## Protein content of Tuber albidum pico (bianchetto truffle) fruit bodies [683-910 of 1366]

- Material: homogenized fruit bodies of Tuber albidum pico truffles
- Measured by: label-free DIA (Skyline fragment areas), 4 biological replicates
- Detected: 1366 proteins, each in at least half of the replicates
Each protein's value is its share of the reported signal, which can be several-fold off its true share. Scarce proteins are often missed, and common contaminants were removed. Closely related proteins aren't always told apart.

rank	symbol	description	amount (ppm)
683	ADK1	Adenylate kinase	200
684	C7212DRAFT_360359	mitochondrial processing peptidase	200
685	C7212DRAFT_292074	SEP-domain-containing protein	200
686	C7212DRAFT_355536	Flavin-containing monooxygenase 1	200
687	GSTUAT00005720001	Proteasome subunit alpha type	200
688	GSTUAT00001267001	DUF8035 domain-containing protein	200
689	GSTUAT00007193001	Chitin-binding type-1 domain-containing protein	200
690	GSTUAT00002578001	Folic acid synthesis protein FOL1	200
691	GSTUAT00004373001	40S ribosomal protein S21	200
692	GSTUM_00008224001	RNA helicase	200
693	C7212DRAFT_342624	6,7-dimethyl-8-ribityllumazine synthase	200
694	C7212DRAFT_306853	GroES-like protein	200
695	C7212DRAFT_325948	Glutaredoxin	200
696	GSTUAT00008024001	P-loop containing nucleoside triphosphate hydrolase protein	200
697	C7212DRAFT_346579	Ribosomal protein L18/L5	200
698	C7212DRAFT_316726	4-aminobutyrate aminotransferase	200
699	GSTUAT00000593001	FAD-binding PCMH-type domain-containing protein	200
700	C7212DRAFT_308953	Delta-aminolevulinic acid dehydratase	190
701	GSTUAT00002006001	BHLH domain-containing protein	190
702	GSTUAT00000606001	AMP-activated protein kinase glycogen-binding domain-containing protein	190
703	C7212DRAFT_324285	AICARFT/IMPCHase bienzyme	190
704	C7212DRAFT_304733	calcium/calmodulin-dependent protein kinase	190
705	GSTUM_00004665001	(Perigord truffle) hypothetical protein	190
706	GSTUM_00000027001	(Perigord truffle) hypothetical protein	190
707	C7212DRAFT_359685	tyrosinase	190
708	NIP1	Eukaryotic translation initiation factor 3 subunit C	190
709	GSTUAT00004716001	Ribosomal eL28/Mak16 domain-containing protein	190
710	GSTUM_00003950001	Glutathione reductase	190
711	GSTUAT00008257001	RRM domain-containing protein	190
712	GSTUAT00004660001	Histone H1	190
713	GSTUAT00002925001	Uncharacterized protein	190
714	TIF34	Eukaryotic translation initiation factor 3 subunit I	190
715	GSTUM_00006110001	(Perigord truffle) hypothetical protein	190
716	GSTUAT00005416001	Cytidine deaminase	190
717	GSTUM_00001923001	(Perigord truffle) hypothetical protein	190
718	GSTUAT00005524001	Redoxin domain-containing protein	190
719	GSTUAT00001369001	Uncharacterized protein	190
720	GSTUM_00003192001	Arginase	190
721	C7212DRAFT_367289	T6SS Phospholipase effector Tle1-like catalytic domain-containing protein	180
722	GSTUM_00006315001	Serine hydroxymethyltransferase	180
723	GSTUAT00006820001	Proteasome alpha-type subunits domain-containing protein	180
724	GSTUM_00008292001	Peptide hydrolase	180
725	GSTUM_00008742001	methylmalonate-semialdehyde dehydrogenase (CoA acylating)	180
726	GSTUM_00000508001	Sorting nexin-3	180
727	GSTUAT00003433001	Amine oxidase	180
728	C7212DRAFT_296143	Dipeptidyl peptidase 3	180
729	GSTUAT00007921001	ATP synthase subunit g, mitochondrial	180
730	C7212DRAFT_338601	Calcofluor white hypersensitive protein	180
731	GSTUAT00004212001	NADP-dependent oxidoreductase domain-containing protein	180
732	GSTUAT00005725001	Nuclear protein localization protein 4	180
733	GSTUAT00006651001	NTF2 domain-containing protein	180
734	GSTUAT00002691001	Methyltransferase type 11 domain-containing protein	180
735	GSTUAT00000323001	beta-glucosidase	180
736	GSTUAT00005251001	Coatomer subunit beta'	180
737	AMPP	Probable Xaa-Pro aminopeptidase P	180
738	GSTUAT00003449001	ABM domain-containing protein	180
739	C7212DRAFT_336247	peptidylprolyl isomerase	180
740	C7212DRAFT_297859	Elongation factor 2	180
741	GSTUAT00008360001	Heme peroxidase	180
742	GSTUAT00001125001	RRM domain-containing protein	180
743	GSTUAT00001774001	PCI domain-containing protein	180
744	GSTUAT00001487001	Glycylpeptide N-tetradecanoyltransferase	180
745	GSTUM_00008606001	2-oxoglutarate reductase	180
746	GSTUM_00006295001	argininosuccinate lyase	180
747	GSTUM_00000081001	(Perigord truffle) hypothetical protein	170
748	GSTUAT00001620001	Cytochrome b-c1 complex subunit Rieske, mitochondrial	170
749	GSTUAT00002232001	40S ribosomal protein S22	170
750	GSTUM_00001473001	(Perigord truffle) hypothetical protein	170
751	GSTUAT00005552001	Uncharacterized protein	170
752	C7212DRAFT_351109	Alkaline phosphatase	170
753	C7212DRAFT_280312	Cerato-platanin	170
754	C7212DRAFT_321419	S-adenosyl-L-methionine-dependent methyltransferase	170
755	GSTUAT00001958001	Phosphatidylinositol-specific phospholipase C X domain-containing protein	170
756	C7212DRAFT_329617	Glyceraldehyde-3-phosphate dehydrogenase	170
757	GSTUAT00007228001	Uncharacterized protein	170
758	GSTUM_00007211001	(Perigord truffle) hypothetical protein	170
759	GSTUAT00001543001	Zn(2)-C6 fungal-type domain-containing protein	170
760	GSTUAT00008313001	Peptidase M16 N-terminal domain-containing protein	170
761	GSTUM_00002616001	(Perigord truffle) hypothetical protein	170
762	GSTUM_00010781001	(Perigord truffle) hypothetical protein	170
763	GSTUAT00007040001	Gamma-glutamyltransferase	170
764	GSTUAT00008172001	fructose-2,6-bisphosphate 2-phosphatase	170
765	GSTUAT00000058001	Protein transport protein BOS1	170
766	TIF32	Eukaryotic translation initiation factor 3 subunit A	170
767	GSTUM_00004291001	ATP synthase subunit d, mitochondrial	170
768	GSTUM_00004381001	H(+)-transporting two-sector ATPase	170
769	GSTUM_00001748001	(Perigord truffle) hypothetical protein	170
770	C7212DRAFT_199926	Uncharacterized protein	170
771	GSTUAT00002382001	T-complex protein 1 subunit delta	170
772	GSTUAT00008237001	Proteasome subunit beta	170
773	C7212DRAFT_345614	Peptide hydrolase	170
774	C7212DRAFT_300039	GroES-like protein	170
775	C7212DRAFT_353573	Acetyltransferase component of pyruvate dehydrogenase complex	170
776	GSTUM_00006538001	(Perigord truffle) hypothetical protein	170
777	C7212DRAFT_291249	VWFA domain-containing protein	170
778	GSTUAT00004255001	Ubiquitin-like modifier-activating enzyme ATG7	170
779	GSTUAT00002046001	Dienelactone hydrolase domain-containing protein	170
780	C7212DRAFT_346802	Probable endonuclease LCL3	170
781	GSTUAT00008830001	116 kDa U5 small nuclear ribonucleoprotein component	170
782	GSTUAT00008080001	Uncharacterized protein	170
783	GSTUM_00008920001	(Perigord truffle) hypothetical protein	160
784	cprA	NADPH--cytochrome P450 reductase	160
785	GSTUAT00005744001	60S acidic ribosomal protein P0	160
786	GSTUAT00002959001	Enoyl reductase (ER) domain-containing protein	160
787	GSTUAT00005535001	FAS1 domain-containing protein	160
788	GSTUAT00000319001	Peptidyl-prolyl cis-trans isomerase	160
789	C7212DRAFT_360239	MICOS complex subunit MIC60	160
790	C7212DRAFT_358819	Enolase C-terminal domain-like protein	160
791	GSTUAT00006902001	CRAL-TRIO domain-containing protein	160
792	GSTUAT00004180001	Importin N-terminal domain-containing protein	160
793	C7212DRAFT_295357	Folic acid synthesis protein FOL1	160
794	GSTUM_00002851001	(Perigord truffle) hypothetical protein	160
795	GSTUAT00002241001	Uncharacterized protein	160
796	C7212DRAFT_316603	pyridoxal 5'-phosphate synthase (glutamine hydrolyzing)	160
797	C7212DRAFT_309992	Glycine cleavage system H protein	160
798	GSTUM_00011432001	Obg-like ATPase 1	160
799	GSTUM_00010403001	(Perigord truffle) hypothetical protein	160
800	GSTUM_00004112001	(Perigord truffle) hypothetical protein	160
801	GSTUAT00001946001	Translation machinery-associated protein 20	160
802	GSTUAT00007636001	Short/branched chain specific acyl-CoA dehydrogenase, mitochondrial	160
803	GSTUAT00005268001	Phenylalanine--tRNA ligase alpha subunit	160
804	GSTUAT00000979001	Mannosyl-oligosaccharide glucosidase	160
805	C7212DRAFT_323580	Translin	160
806	GSTUM_00010313001	Catalase	160
807	GSTUAT00007215001	Pyrroloquinoline quinone-dependent pyranose dehydrogenase beta-propeller domain-containing protein	160
808	GSTUM_00000199001	(Perigord truffle) hypothetical protein	160
809	GSTUM_00005050001	(Perigord truffle) hypothetical protein	150
810	C7212DRAFT_340139	Ribosomal protein 60S	150
811	GSTUAT00005314001	Septin-type G domain-containing protein	150
812	C7212DRAFT_301112	6-phosphogluconolactonase	150
813	GSTUM_00009564001	CCT-beta	150
814	GSTUM_00010416001	(Perigord truffle) hypothetical protein	150
815	GSTUM_00000969001	Branched-chain-amino-acid aminotransferase	150
816	C7212DRAFT_326297	Inhibitor I9 domain-containing protein	150
817	C7212DRAFT_356459	Galactose mutarotase-like protein	150
818	GSTUAT00006987001	Importin N-terminal domain-containing protein	150
819	GSTUAT00004584001	Cytochrome b-c1 complex subunit 2, mitochondrial	150
820	C7212DRAFT_360242	RPEL repeat protein	150
821	GSTUAT00005417001	Actin binding protein	150
822	GSTUM_00006317001	(Perigord truffle) hypothetical protein	150
823	GSTUAT00000018001	DNA replication licensing factor MCM6	150
824	GSTUM_00002790001	(Perigord truffle) hypothetical protein	150
825	C7212DRAFT_274667	Di-copper centre-containing protein	150
826	C7212DRAFT_354673	Acyl-CoA dehydrogenase NM domain-like protein	150
827	GSTUM_00010538001	AMP deaminase	150
828	GSTUM_00008182001	T-complex protein 1 subunit zeta	150
829	GSTUAT00002150001	UBX domain-containing protein	150
830	GSTUAT00007825001	Homoserine dehydrogenase	150
831	C7212DRAFT_355347	Actin binding protein	150
832	GSTUAT00003931001	Structural maintenance of chromosomes protein	150
833	C7212DRAFT_183337	Probable Xaa-Pro aminopeptidase P	150
834	C7212DRAFT_325645	proline--tRNA ligase	150
835	GSTUAT00008302001	Uncharacterized protein	150
836	GSTUM_00004021001	Glutamate dehydrogenase	150
837	C7212DRAFT_308913	CENP-V/GFA domain-containing protein	150
838	C7212DRAFT_348590	RNI-like protein	150
839	GSTUM_00001999001	(Perigord truffle) hypothetical protein	150
840	GSTUAT00006698001	FAD-binding PCMH-type domain-containing protein	150
841	GSTUM_00008462001	(Perigord truffle) hypothetical protein	140
842	C7212DRAFT_330499	Uncharacterized protein	140
843	C7212DRAFT_287949	Carboxypeptidase	140
844	C7212DRAFT_295619	Dihydrolipoamide acetyltransferase component of pyruvate dehydrogenase complex	140
845	GSTUAT00007886001	1,3-beta-glucanosyltransferase	140
846	C7212DRAFT_274374	Ubiquitin carboxyl-terminal hydrolase	140
847	C7212DRAFT_367233	ABM domain-containing protein	140
848	GSTUAT00006086001	Sphingolipid long chain base-responsive protein PIL1	140
849	C7212DRAFT_202566	Small COPII coat GTPase SAR1	140
850	C7212DRAFT_314647	Large ribosomal subunit protein uL15	140
851	GSTUAT00004156001	J domain-containing protein	140
852	GSTUAT00003947001	Transcriptional repressor Tup1 N-terminal domain-containing protein	140
853	GSTUM_00011659001	(Perigord truffle) hypothetical protein	140
854	GSTUAT00008808001	KARI N-terminal Rossmann domain-containing protein	140
855	GSTUM_00008154001	(Perigord truffle) hypothetical protein	140
856	GSTUAT00009094001	acetyl-CoA C-acetyltransferase	140
857	GSTUAT00007662001	Lysophospholipase	140
858	GSTUM_00001154001	Cytochrome c	140
859	GSTUAT00006395001	CobW C-terminal domain-containing protein	140
860	C7212DRAFT_349615	Translationally-controlled tumor protein homolog	140
861	GSTUAT00008654001	dihydrolipoyllysine-residue (2-methylpropanoyl)transferase	140
862	GSTUAT00001645001	BTB domain-containing protein	140
863	GSTUM_00005870001	Carnitine O-acetyltransferase, mitochondrial	140
864	GSTUM_00011281001	(Perigord truffle) hypothetical protein	140
865	GSTUAT00003983001	Imidazoleglycerol-phosphate dehydratase	140
866	C7212DRAFT_177443	V-type proton ATPase catalytic subunit A	140
867	GSTUAT00007585001	Uncharacterized protein	140
868	GSTUAT00001001001	Peptidyl-prolyl cis-trans isomerase	140
869	GSTUAT00007286001	60S acidic ribosomal protein P2	140
870	GSTUAT00009081001	Uncharacterized protein	140
871	GSTUAT00003229001	K Homology domain-containing protein	140
872	C7212DRAFT_332265	ATP phosphoribosyltransferase	140
873	GSTUAT00003451001	D-isomer specific 2-hydroxyacid dehydrogenase NAD-binding domain-containing protein	140
874	GSTUM_00010901001	(Perigord truffle) hypothetical protein	140
875	GSTUAT00000318001	CAP20-like protein	140
876	GSTUAT00006247001	Protein SDS23	140
877	GSTUAT00006476001	Uncharacterized protein	140
878	C7212DRAFT_297636	Succinate dehydrogenase [ubiquinone] flavoprotein subunit, mitochondrial	130
879	C7212DRAFT_306188	Proteasome subunit alpha type	130
880	GSTUAT00000613001	ArsA/GET3 Anion-transporting ATPase-like domain-containing protein	130
881	C7212DRAFT_359382	Uncharacterized protein	130
882	GSTUM_00005114001	(Perigord truffle) hypothetical protein	130
883	GSTUM_00000686001	(Perigord truffle) hypothetical protein	130
884	GSTUM_00004922001	(Perigord truffle) hypothetical protein	130
885	GSTUAT00004445001	Fatty acid synthase subunit alpha	130
886	GSTUAT00006300001	60S ribosomal protein L8	130
887	C7212DRAFT_359944	Acetyl-CoA synthetase-like protein	130
888	GSTUM_00000346001	Adenylosuccinate lyase	130
889	C7212DRAFT_158307	NAD(P)-binding protein	130
890	C7212DRAFT_349687	Inorganic pyrophosphatase	130
891	C7212DRAFT_307169	peptide-methionine (S)-S-oxide reductase	130
892	C7212DRAFT_273099	60S acidic ribosomal protein P0	130
893	C7212DRAFT_314031	glucan 1,3-beta-glucosidase	130
894	GSTUAT00006383001	CENP-V/GFA domain-containing protein	130
895	GSTUM_00008150001	(Perigord truffle) hypothetical protein	130
896	GSTUM_00006237001	(Perigord truffle) hypothetical protein	130
897	GSTUAT00005639001	T-complex protein 1 subunit alpha	130
898	GSTUAT00004183001	3-hydroxybutyryl-CoA dehydrogenase	130
899	GSTUM_00003052001	glycine--tRNA ligase	130
900	GSTUAT00007141001	peptide-methionine (S)-S-oxide reductase	130
901	GSTUAT00004380001	Glyceraldehyde-3-phosphate dehydrogenase	130
902	GSTUM_00011791001	Delta-aminolevulinic acid dehydratase	130
903	GSTUM_00005424001	(Perigord truffle) hypothetical protein	130
904	C7212DRAFT_336195	Cell division/GTP binding protein	130
905	C7212DRAFT_359026	SH3 domain-containing protein	130
906	GSTUAT00000559001	Activator of Hsp90 ATPase AHSA1-like N-terminal domain-containing protein	130
907	GSTUAT00006453001	Glucosamine 6-phosphate N-acetyltransferase	130
908	C7212DRAFT_298639	Extracellular membrane protein CFEM domain-containing protein	130
909	C7212DRAFT_320994	Phosphatidylglycerol/phosphatidylinositol transfer protein	130
910	C7212DRAFT_333101	Triosephosphate isomerase	130